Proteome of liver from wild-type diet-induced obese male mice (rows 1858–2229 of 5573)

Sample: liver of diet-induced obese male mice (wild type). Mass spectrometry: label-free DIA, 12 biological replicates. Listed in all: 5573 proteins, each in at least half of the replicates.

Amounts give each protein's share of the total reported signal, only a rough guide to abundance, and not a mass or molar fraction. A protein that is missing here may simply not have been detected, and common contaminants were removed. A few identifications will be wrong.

rank	symbol	protein	share (ppm)
1858	Psme4	Proteasome activator complex subunit 4	54
1859	Ralb	Ras-related protein Ral-B	54
1860	Msrb2	Methionine-R-sulfoxide reductase B2, mitochondrial	54
1861	Epb41	Protein 4.1	54
1862	Pabpc4	Isoform of Q6PHQ9, Polyadenylate-binding protein	53
1863	Ubxn1	UBX domain-containing protein 1	53
1864	Ube2l6	Ubiquitin/ISG15-conjugating enzyme E2 L6	53
1865	Cnot1	CCR4-NOT transcription complex subunit 1	53
1866	Usp14	Ubiquitin carboxyl-terminal hydrolase 14	53
1867	Fam98c	Family with sequence similarity 98, member C	53
1868	Nono	Non-POU domain-containing octamer-binding protein	53
1869	Rtn4ip1	Isoform of Q924D0, Reticulon-4-interacting protein 1, mitochondrial	53
1870	Tsn	Translin	53
1871	Rcc1	Regulator of chromosome condensation	53
1872	Ncln	BOS complex subunit NCLN	53
1873	Pin4	Peptidyl-prolyl cis-trans isomerase NIMA-interacting 4	53
1874	Nt5e	5'-nucleotidase	53
1875	Pkp2	Plakophilin-2	53
1876	Uggt1	UDP-glucose:glycoprotein glucosyltransferase 1	53
1877	Smarca5	SWI/SNF-related matrix-associated actin-dependent regulator of chromatin subfamily A member 5	53
1878	Bloc1s4	Biogenesis of lysosome-related organelles complex 1 subunit 4	53
1879	MGI:2146908	Uncharacterized protein C6orf132 homolog	53
1880	Fis1	Mitochondrial fission 1 protein	53
1881	Septin7	Septin-7	53
1882	Sf1	Splicing factor 1	53
1883	Nln	Neurolysin, mitochondrial	53
1884	Cmpk2	UMP-CMP kinase 2, mitochondrial	53
1885	Sfxn3	Sideroflexin-3	52
1886	Psmb10	Proteasome subunit beta type-10	52
1887	Afg3l2	Mitochondrial inner membrane m-AAA protease component AFG3L2	52
1888	Mapk1	Mitogen-activated protein kinase 1	52
1889	Uqcc6	Ubiquinol-cytochrome c reductase complex assembly factor 6	52
1890	Fdxr	NADPH:adrenodoxin oxidoreductase, mitochondrial	52
1891	Gstt2	Glutathione S-transferase theta-2	52
1892	Acot8	Acyl-coenzyme A thioesterase 8	52
1893	Lpcat3	Lysophospholipid acyltransferase 5	52
1894	Hpcal1	Hippocalcin-like protein 1	52
1895	Vat1	Synaptic vesicle membrane protein VAT-1 homolog	52
1896	Fggy	FGGY carbohydrate kinase domain-containing protein	52
1897	Tsfm	Elongation factor Ts, mitochondrial	52
1898	Ddx3y	ATP-dependent RNA helicase DDX3Y	52
1899	Fam136a	Protein FAM136A	52
1900	Safb	Scaffold attachment factor B1	52
1901	Tfg	PB1 domain-containing protein	52
1902	Rhot1	Mitochondrial Rho GTPase 1	52
1903	Fam210a	Protein FAM210A	52
1904	Ppp2r5a	Serine/threonine-protein phosphatase 2A 56 kDa regulatory subunit alpha isoform	52
1905	Gsn	Gelsolin	52
1906	Timm8b	Mitochondrial import inner membrane translocase subunit Tim8 B	52
1907	Eif4a1	Eukaryotic initiation factor 4A-I	52
1908	Epb41l3	Band 4.1-like protein 3	52
1909	Flii	Protein flightless-1 homolog	52
1910	Eif3d	Eukaryotic translation initiation factor 3 subunit D	52
1911	Emc4	ER membrane protein complex subunit 4	52
1912	Opa3	Optic atrophy 3 protein homolog	51
1913	Smap2	Stromal membrane-associated protein 2	51
1914	Epb41l5	Band 4.1-like protein 5	51
1915	Psma4	Proteasome subunit alpha type-4	51
1916	Dcun1d1	DCN1-like protein 1	51
1917	Rbbp7	Histone-binding protein RBBP7	51
1918	Stard5	StAR-related lipid transfer protein 5	51
1919	Mospd2	Motile sperm domain-containing protein 2	51
1920	Hnrnpdl	Isoform of Q9Z130, Heterogeneous nuclear ribonucleoprotein D-like	51
1921	Anpep	Aminopeptidase N	51
1922	Slmap	Sarcolemmal membrane-associated protein	51
1923	Sec11a	Signal peptidase complex catalytic subunit SEC11A	51
1924	Iigp1	Interferon-inducible GTPase 1	51
1925	Syvn1	E3 ubiquitin-protein ligase synoviolin	51
1926	Mrps9	Small ribosomal subunit protein uS9m	51
1927	Prpf19	Pre-mRNA-processing factor 19	51
1928	Tbcb	Tubulin-folding cofactor B	51
1929	Tjp1	Tight junction protein 1	51
1930	Edf1	Endothelial differentiation-related factor 1	51
1931	Spag9	C-Jun-amino-terminal kinase-interacting protein 4	51
1932	Commd5	Isoform of Q8R395, COMM domain-containing protein 5	51
1933	Sec13	Protein SEC13 homolog	51
1934	Eif2a	Eukaryotic translation initiation factor 2A	51
1935	P01644	Ig kappa chain V-V region HP R16.7	51
1936	Ptma	Prothymosin alpha	50
1937	Cand1	Cullin-associated NEDD8-dissociated protein 1	50
1938	Farp2	FERM, ARHGEF and pleckstrin domain-containing protein 2	50
1939	Mmaa	Methylmalonic aciduria type A homolog, mitochondrial	50
1940	Ugt2b35	UDP-glucuronosyltransferase	50
1941	Cbr3	Carbonyl reductase [NADPH] 3	50
1942	Dap3	Small ribosomal subunit protein mS29	50
1943	Cops2	COP9 signalosome complex subunit 2	50
1944	Ttn	Isoform of A2ASS6, Titin	50
1945	Tcirg1	V-type proton ATPase subunit a	50
1946	Gns	N-acetylglucosamine-6-sulfatase	50
1947	Sgk2	Serine/threonine-protein kinase Sgk2	50
1948	Slc30a1	Proton-coupled zinc antiporter SLC30A1	50
1949	Gfap	Glial fibrillary acidic protein	50
1950	Casp6	Caspase-6	50
1951	Hdgf	Hepatoma-derived growth factor	50
1952	Psph	Phosphoserine phosphatase	50
1953	Ywhaq	14-3-3 protein theta	50
1954	Mrps2	Small ribosomal subunit protein uS2m	50
1955	Dtx3l	E3 ubiquitin-protein ligase DTX3L	50
1956	Ppox	Protoporphyrinogen oxidase	50
1957	Cul3	Cullin-3	50
1958	Cdh5	Cadherin-5	49
1959	Ttll12	Tubulin--tyrosine ligase-like protein 12	49
1960	Tmed7	GOLD domain-containing protein	49
1961	QNG1	Queuosine 5'-phosphate N-glycosylase/hydrolase	49
1962	Gm21992	Gm21992 readthrough, Predicted gene 21992	49
1963	Dync1i2	Cytoplasmic dynein 1 intermediate chain 2	49
1964	Rdh16f2	Cis-retinol/3alpha hydroxysterol short-chain dehydrogenase-like protein	49
1965	Acox2	Peroxisomal acyl-coenzyme A oxidase 2	49
1966	Nlrx1	NLR family member X1	49
1967	Apmap	Adipocyte plasma membrane-associated protein	49
1968	Upf1	Regulator of nonsense transcripts 1	49
1969	Dnajc2	DnaJ homolog subfamily C member 2	49
1970	Iqgap2	Ras GTPase-activating-like protein IQGAP2	49
1971	Cul4b	Cullin-4B	49
1972	Stat3	Signal transducer and activator of transcription 3	49
1973	Fubp1	Far upstream element-binding protein 1	49
1974	Retsat	All-trans-retinol 13,14-reductase	49
1975	Dmd	Dystrophin	49
1976	Pex11b	Peroxisomal membrane protein 11B	49
1977	Creld1	Protein disulfide isomerase Creld1	49
1978	Ranbp2	E3 SUMO-protein ligase RanBP2	49
1979	Rbpms2	RNA-binding protein with multiple splicing 2	49
1980	Stxbp1	Syntaxin-binding protein 1	49
1981	Fam98a	Protein FAM98A	49
1982	Rusf1	Isoform of Q91W34, RUS family member 1	49
1983	Itih2	Inter-alpha-trypsin inhibitor heavy chain H2	49
1984	Fam3c	Protein FAM3C	49
1985	Vmp1	Vacuole membrane protein 1	49
1986	Pym1	Partner of Y14 and mago	49
1987	Ndufa11	NADH dehydrogenase [ubiquinone] 1 alpha subcomplex subunit 11	49
1988	Shpk	Sedoheptulokinase	49
1989	Snap29	Synaptosomal-associated protein 29	49
1990	Dnajc22	DnaJ homolog subfamily C member 22	49
1991	Mrps23	Small ribosomal subunit protein mS23	49
1992	Luc7l	Putative RNA-binding protein Luc7-like 1	48
1993	Dars2	Aspartate--tRNA ligase, mitochondrial	48
1994	Wdr91	WD repeat-containing protein 91	48
1995	Clip1	Isoform of Q922J3, CAP-Gly domain-containing linker protein 1	48
1996	Fam210b	Protein FAM210B, mitochondrial	48
1997	Sts	Steryl-sulfatase	48
1998	Impdh2	Inosine-5'-monophosphate dehydrogenase 2	48
1999	Osbp	Oxysterol-binding protein 1	48
2000	Hykk	Hydroxylysine kinase	48
2001	Rac1	Ras-related C3 botulinum toxin substrate 1	48
2002	Pitrm1	Presequence protease, mitochondrial	48
2003	Sh3glb1	Endophilin-B1	48
2004	Gas2	Growth arrest-specific protein 2	48
2005	Jagn1	Protein jagunal homolog 1	48
2006	Rae1	mRNA export factor	48
2007	MGI:1914540	UPF0235 protein C15orf40 homolog	48
2008	Drg1	Developmentally-regulated GTP-binding protein 1	48
2009	Eny2	Transcription and mRNA export factor ENY2	48
2010	Gnai2	Guanine nucleotide-binding protein G(i) subunit alpha-2	48
2011	Ldlr	Low-density lipoprotein receptor	48
2012	Serpinf2	Alpha-2-antiplasmin	48
2013	Magt1	Dolichyl-diphosphooligosaccharide--protein glycosyltransferase subunit MAGT1	48
2014	Metap2	Methionine aminopeptidase 2	48
2015	Cyfip1	Cytoplasmic FMR1-interacting protein 1	48
2016	Bccip	BRCA2 and CDKN1A-interacting protein	48
2017	Cpne1	Copine-1	48
2018	Rbbp9	Serine hydrolase RBBP9	47
2019	Celf1	CUGBP Elav-like family member 1	47
2020	Sarnp	SAP domain-containing ribonucleoprotein	47
2021	Ddc	Aromatic-L-amino-acid decarboxylase	47
2022	Gpx4	Phospholipid hydroperoxide glutathione peroxidase GPX4	47
2023	Cfd	Complement factor D	47
2024	Prorsd1	Prolyl-tRNA synthetase associated domain-containing protein 1	47
2025	Ap1m1	AP-1 complex subunit mu-1	47
2026	Hars1	Histidine--tRNA ligase, cytoplasmic	47
2027	Spg7	Mitochondrial inner membrane m-AAA protease component paraplegin	47
2028	Strap	Serine-threonine kinase receptor-associated protein	47
2029	Tmod2	Tropomodulin-2	47
2030	Pacsin2	Protein kinase C and casein kinase substrate in neurons protein 2	47
2031	Elob	Elongin-B	47
2032	Stk38l	Serine/threonine-protein kinase 38-like	47
2033	Plec	Plectin	47
2034	Pir	Pirin	47
2035	Pnpla8	Calcium-independent phospholipase A2-gamma	47
2036	Dhrs7b	Dehydrogenase/reductase SDR family member 7B	47
2037	Ufd1	Ubiquitin recognition factor in ER-associated degradation protein 1	47
2038	Bcas2	Pre-mRNA-splicing factor SPF27	46
2039	Prrc2a	Protein PRRC2A	46
2040	Ptgr2	Prostaglandin reductase 2	46
2041	Emc2	ER membrane protein complex subunit 2	46
2042	Mrps34	Small ribosomal subunit protein mS34	46
2043	H2-K1	H-2 class I histocompatibility antigen, K-B alpha chain	46
2044	Fnta	Protein farnesyltransferase/geranylgeranyltransferase type-1 subunit alpha	46
2045	Plbd1	Phospholipase B-like 1	46
2046	Nudc	Nuclear migration protein nudC	46
2047	Czib	CXXC motif containing zinc binding protein	46
2048	Pdcd6	Programmed cell death protein 6	46
2049	Rex1bd	Required for excision 1-B domain-containing protein	46
2050	Slc26a1	Sulfate anion transporter 1	46
2051	Uchl5	Ubiquitin carboxyl-terminal hydrolase isozyme L5	46
2052	Srpra	Signal recognition particle receptor subunit alpha	46
2053	Mib1	E3 ubiquitin-protein ligase MIB1	46
2054	Zc3hav1	Isoform of Q3UPF5, Zinc finger CCCH-type antiviral protein 1	46
2055	MGI:1925941	UPF0598 protein C8orf82 homolog	46
2056	Map1a	Microtubule-associated protein 1A	46
2057	Naprt	Nicotinate phosphoribosyltransferase	46
2058	Skic8	Superkiller complex protein 8	46
2059	Rpl22l1	Ribosomal protein eL22-like 1	46
2060	Cyp4a14	Cytochrome P450 4A14	46
2061	Lgals3bp	Galectin-3-binding protein	46
2062	Ube4a	Ubiquitin conjugation factor E4 A	46
2063	Ahsa1	Activator of 90 kDa heat shock protein ATPase homolog 1	46
2064	Adtrp	Androgen-dependent TFPI-regulating protein	46
2065	Naa10	N-alpha-acetyltransferase 10	46
2066	Ufl1	E3 UFM1-protein ligase 1	46
2067	Cul1	Cullin-1	46
2068	Igkv12-44	Ig-like domain-containing protein	46
2069	Nadsyn1	Glutamine-dependent NAD(+) synthetase	46
2070	Rab5a	Ras-related protein Rab-5A	45
2071	Septin11	Septin-11	45
2072	Fech	Ferrochelatase, mitochondrial	45
2073	Itgav	Integrin alpha-V	45
2074	Nmnat3	Nicotinamide/nicotinic acid mononucleotide adenylyltransferase 3	45
2075	Copg2	Coatomer subunit gamma-2	45
2076	Tjp3	Tight junction protein ZO-3	45
2077	Crk	Adapter molecule crk	45
2078	Rraga	Ras-related GTP-binding protein A	45
2079	Cpq	Carboxypeptidase Q	45
2080	Prpf4	U4/U6 small nuclear ribonucleoprotein Prp4	45
2081	Gsdmd	Gasdermin-D	45
2082	Dhx15	ATP-dependent RNA helicase DHX15	45
2083	Ube3c	Ubiquitin-protein ligase E3C	45
2084	Acad12	Acyl-Coenzyme A dehydrogenase family, member 12	45
2085	Eif1	Eukaryotic translation initiation factor 1	45
2086	Tvp23b	Golgi apparatus membrane protein TVP23 homolog B	45
2087	Afg3l1	Mitochondrial inner membrane m-AAA protease component AFG3L1	45
2088	Lars1	Leucine--tRNA ligase, cytoplasmic	45
2089	Capzb	F-actin-capping protein subunit beta	45
2090	Npc1	NPC intracellular cholesterol transporter 1	45
2091	Psmd12	26S proteasome non-ATPase regulatory subunit 12	45
2092	Stat5a	Signal transducer and activator of transcription 5A	45
2093	Dcn	Decorin	45
2094	Dlg1	Disks large homolog 1	45
2095	Dnaja2	DnaJ homolog subfamily A member 2	45
2096	Cryab	Alpha-crystallin B chain	45
2097	Ndufa3	NADH dehydrogenase [ubiquinone] 1 alpha subcomplex subunit 3	45
2098	Slc4a4	Isoform of O88343, Anion exchange protein	45
2099	Fkbp11	Peptidyl-prolyl cis-trans isomerase FKBP11	45
2100	Sirt2	NAD-dependent protein deacetylase sirtuin-2	44
2101	Gmppa	Mannose-1-phosphate guanylyltransferase regulatory subunit alpha	44
2102	Slc39a7	Zinc transporter SLC39A7	44
2103	Slc25a15	Mitochondrial ornithine transporter 1	44
2104	Arfip1	Arfaptin-1	44
2105	Nfia	Isoform of Q02780, Nuclear factor 1	44
2106	Slc67a1	Solute carrier family 22 member 18	44
2107	Atp6v0a1	V-type proton ATPase 116 kDa subunit a 1	44
2108	Adss2	Adenylosuccinate synthetase isozyme 2	44
2109	Aspa	Aspartoacylase	44
2110	Pmpcb	Mitochondrial-processing peptidase subunit beta	44
2111	Hint3	Adenosine 5'-monophosphoramidase HINT3	44
2112	Abcc2	ATP-binding cassette sub-family C member 2	44
2113	Coq5	2-methoxy-6-polyprenyl-1,4-benzoquinol methylase, mitochondrial	44
2114	Szt2	KICSTOR complex protein SZT2	44
2115	Gars1	Glycine--tRNA ligase	44
2116	Atcay	Caytaxin	44
2117	Ryr1	Ryanodine receptor 1	44
2118	Ccdc47	PAT complex subunit CCDC47	44
2119	Sqle	Squalene monooxygenase	44
2120	Acot7	Cytosolic acyl coenzyme A thioester hydrolase	44
2121	Tardbp	Isoform of Q921F2, TAR DNA-binding protein 43	44
2122	Rpe	Ribulose-phosphate 3-epimerase	44
2123	Mul1	Mitochondrial ubiquitin ligase activator of NFKB 1	43
2124	Entpd1	Ectonucleoside triphosphate diphosphohydrolase 1	43
2125	Snrpd1	Small nuclear ribonucleoprotein Sm D1	43
2126	Mocos	Molybdenum cofactor sulfurase	43
2127	Ddx6	Probable ATP-dependent RNA helicase DDX6	43
2128	Rad23b	UV excision repair protein RAD23 homolog B	43
2129	Mtx1	Metaxin-1	43
2130	Nub1	NEDD8 ultimate buster 1	43
2131	Gstm7	Glutathione S-transferase Mu 7	43
2132	Wipi2	WD repeat domain phosphoinositide-interacting protein 2	43
2133	Sec16a	Protein transport protein Sec16A	43
2134	Gna13	Guanine nucleotide-binding protein subunit alpha-13	43
2135	Mfn2	Mitofusin-2	43
2136	Actn3	Alpha-actinin-3	43
2137	Ccz1	Vacuolar fusion protein CCZ1 homolog	43
2138	Ranbp3	Ran-binding protein 3	43
2139	Des	Desmin	43
2140	Cherp	Calcium homeostasis endoplasmic reticulum protein	43
2141	Gch1	GTP cyclohydrolase 1	43
2142	Shtn1	Shootin-1	43
2143	Ppp1r21	Protein phosphatase 1 regulatory subunit 21	43
2144	Clptm1	Putative lipid scramblase CLPTM1	43
2145	Txndc15	Thioredoxin domain-containing protein 15	43
2146	F5	Coagulation factor V	43
2147	Ttpa	Alpha-tocopherol transfer protein	43
2148	Ecsit	Isoform of Q9QZH6, Evolutionarily conserved signaling intermediate in Toll pathway, mitochondrial	43
2149	Tubb3	Tubulin beta-3 chain	43
2150	Cd81	CD81 antigen	43
2151	Plscr1	Phospholipid scramblase 1	42
2152	Lpgat1	Acyl-CoA:lysophosphatidylglycerol acyltransferase 1	42
2153	Dhrs3	Short-chain dehydrogenase/reductase 3	42
2154	Scg2	Secretogranin-2	42
2155	Tmem214	Transmembrane protein 214	42
2156	Sc5d	Lathosterol oxidase	42
2157	Ipo5	Importin-5	42
2158	Nudt10/Nudt11	Diphosphoinositol polyphosphate phosphohydrolase 3-alpha	42
2159	Ecm1	Extracellular matrix protein 1	42
2160	Pip4k2a	Phosphatidylinositol 5-phosphate 4-kinase type-2 alpha	42
2161	Tpm4	Tropomyosin alpha-4 chain	42
2162	Ermp1	Endoplasmic reticulum metallopeptidase 1	42
2163	Wdr73	Integrator complex assembly factor WDR73	42
2164	Slc22a1	Solute carrier family 22 member 1	42
2165	Gosr1	Golgi SNAP receptor complex member 1	42
2166	Erh	Enhancer of rudimentary homolog	42
2167	Thnsl2	Threonine synthase-like 2	42
2168	Srsf11	RRM domain-containing protein	42
2169	Efl1	Elongation factor-like GTPase 1	42
2170	Mrpl14	Large ribosomal subunit protein uL14m	42
2171	Sntb1	Beta-1-syntrophin	42
2172	Csde1	Cold shock domain-containing protein E1	42
2173	Dctn6	Dynactin subunit 6	42
2174	Znf207	BUB3-interacting and GLEBS motif-containing protein ZNF207	42
2175	Timm29	Mitochondrial import inner membrane translocase subunit Tim29	42
2176	S100a10	Protein S100-A10	42
2177	Phkg2	Phosphorylase b kinase gamma catalytic chain, liver/testis isoform	42
2178	Uros	Uroporphyrinogen-III synthase	42
2179	Insr	Insulin receptor	42
2180	Mgat1	Alpha-1,3-mannosyl-glycoprotein 2-beta-N-acetylglucosaminyltransferase	42
2181	Sphk2	Sphingosine kinase 2	42
2182	Tars3	Threonine--tRNA ligase 2, cytoplasmic	41
2183	Mrpl27	Large ribosomal subunit protein bL27m	41
2184	Ube2r2	Ubiquitin-conjugating enzyme E2 R2	41
2185	Prkacb	cAMP-dependent protein kinase catalytic subunit beta	41
2186	Eif6	Eukaryotic translation initiation factor 6	41
2187	Optn	Optineurin	41
2188	Syncrip	Heterogeneous nuclear ribonucleoprotein Q	41
2189	Nans	N-acetylneuraminate-9-phosphate synthase	41
2190	Pdhx	Pyruvate dehydrogenase protein X component, mitochondrial	41
2191	Derl2	Derlin-2	41
2192	Atp2a2	Sarcoplasmic/endoplasmic reticulum calcium ATPase 2	41
2193	Man2c1	Alpha-mannosidase 2C1	41
2194	Stx4	Syntaxin-4	41
2195	Ehd2	EH domain-containing protein 2	41
2196	Exosc9	Exosome complex component RRP45	41
2197	Tmem19	Transmembrane protein 19	41
2198	Atp6v1c1	V-type proton ATPase subunit C 1	41
2199	Gdi1	Rab GDP dissociation inhibitor alpha	41
2200	Adpgk	ADP-dependent glucokinase	41
2201	Adsl	Adenylosuccinate lyase	41
2202	Acp2	Lysosomal acid phosphatase	41
2203	Cutc	Copper homeostasis protein cutC homolog	41
2204	Dis3l2	DIS3-like exonuclease 2	41
2205	Nfib	Nuclear factor 1 B-type	41
2206	Cpn2	Carboxypeptidase N subunit 2	41
2207	Hlcs	Biotin--protein ligase	41
2208	Eif5	Eukaryotic translation initiation factor 5	41
2209	Ogn	Mimecan	41
2210	Tomm40	Mitochondrial import receptor subunit TOM40 homolog	41
2211	Dusp23	Dual specificity protein phosphatase 23	41
2212	Tmem177	Transmembrane protein 177	41
2213	Cacybp	Calcyclin-binding protein	41
2214	MGI:1920042	Uncharacterized protein C2orf72 homolog	41
2215	Baz1b	Tyrosine-protein kinase BAZ1B	40
2216	Nbas	Neuroblastoma-amplified sequence	40
2217	Dek	Protein DEK	40
2218	Nmral1	NmrA-like family domain-containing protein 1	40
2219	Nudt8	Mitochondrial coenzyme A diphosphatase NUDT8	40
2220	RtcA	RNA 3'-terminal phosphate cyclase	40
2221	Pi4kb	Phosphatidylinositol 4-kinase beta	40
2222	Parp9	Protein mono-ADP-ribosyltransferase PARP9	40
2223	Phka1	Phosphorylase b kinase regulatory subunit alpha, skeletal muscle isoform	40
2224	Dnm1	Dynamin-1	40
2225	Snrnp40	U5 small nuclear ribonucleoprotein 40 kDa protein	40
2226	Hexa	Beta-hexosaminidase subunit alpha	40
2227	Ybx3	Y-box-binding protein 3	40
2228	Trim28	Transcription intermediary factor 1-beta	40
2229	Nags	N-acetylglutamate synthase, mitochondrial	40